# POLR2H (DNA-directed RNA polymerases I, II, and III subunit RPABC3), Bos taurus

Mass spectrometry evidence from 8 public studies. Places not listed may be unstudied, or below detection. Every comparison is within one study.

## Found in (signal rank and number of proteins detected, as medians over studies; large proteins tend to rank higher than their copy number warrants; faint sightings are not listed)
* soft palate epithelial cells (Bos taurus with Foot-and-mouth disease virus) | #430 of 2400 (1 study)
* submandibular gland | #820 of 3100 (1 study)
* blastocyst | #1200 of 2300 (1 study)
* rumen epithelium | #1700 of 3000 (1 study)
* testis | #2500 of 4400 (1 study)
* kidney | #2800 of 5200 (1 study)
* myoblasts | #2700 of 4800 (1 study)

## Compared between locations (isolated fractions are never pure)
* Bos taurus decellularized extracellular matrix | endometrium vs oviduct | 1.7x higher (n=10)